**NIPSNAP2 Nipsnap homolog 2, Sus scrofa**

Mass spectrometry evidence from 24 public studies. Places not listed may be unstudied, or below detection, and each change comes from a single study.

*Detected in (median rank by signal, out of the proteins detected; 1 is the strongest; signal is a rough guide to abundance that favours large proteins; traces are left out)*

heart | no. 180 of 2400 (1 study)
heart left ventricle | no. 220 of 2400 (2 studies, 200 to 240)
skeletal muscle | no. 300 of 1900 (2 studies, 260 to 340)
kidney | no. 590 of 3300 (1 study)
glomerulus | no. 430 of 1400 (1 study)
heart | no. 440 of 1400 (1 study)
caudate nucleus | no. 870 of 5100 (1 study)
vocal fold | no. 510 of 1600 (1 study)
pancreas | no. 1100 of 6500 (2 studies, 1000 to 1200)
cerebral cortex | no. 1000 of 4600 (1 study)
lung | no. 1000 of 4200 (2 studies, 810 to 1200)
granulosa cells | no. 890 of 3100 (1 study)
jejunum | no. 1000 of 3500 (1 study)
anterior pituitary cells | no. 1500 of 6400 (1 study)
pituitary gland | no. 1500 of 6400 (1 study)
duodenum | no. 1100 of 3500 (1 study)
fermented sausage (Sus scrofa with Lactococcus lactis) | no. 890 of 1900 (1 study)
cecum | no. 1300 of 3500 (1 study)
ileum | no. 1300 of 3300 (1 study)
lung lower lobe | no. 1300 of 3200 (1 study)
liver | no. 1800 of 5600 (1 study)
IPEC-J2 cells (Sus scrofa with Salmonella enterica) | no. 1100 of 2100 (1 study)
airway leukocytes | no. 1300 of 2400 (1 study)
lung upper lobe | no. 1400 of 2900 (1 study)
pancreatic ductal organoids | no. 2400 of 8300 (1 study)
proximal colon | no. 1700 of 3500 (1 study)
stomach pylorus | no. 1600 of 3000 (1 study)
lung | no. 2100 of 4600 (1 study)
endometrium | no. 2600 of 5100 (1 study)

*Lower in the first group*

skeletal muscle (tibialis cranialis) of 3.5-month-old pigs | Duchenne muscular dystrophy model (DMD exon 52 deletion) vs wild type | 2× (n=3)